IDI1 isopentenyl-diphosphate Delta-isomerase, Equus caballus

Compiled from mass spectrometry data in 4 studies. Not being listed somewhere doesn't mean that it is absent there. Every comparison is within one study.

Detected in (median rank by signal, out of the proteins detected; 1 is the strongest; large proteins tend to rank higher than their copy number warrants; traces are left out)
  yolk sac fluid — rank 300 of 660 (1 study)
  myofibroblasts — rank 900 of 3200 (1 study)
  common digital extensor tendon — rank 1900 of 3800 (1 study)
  deep digital flexor tendon — rank 2000 of 3900 (1 study)
  superficial digital flexor tendon — rank 2300 of 4600 (1 study)
  left ventricle — rank 1800 of 2700 (1 study)
  left atrium — rank 2000 of 3100 (1 study)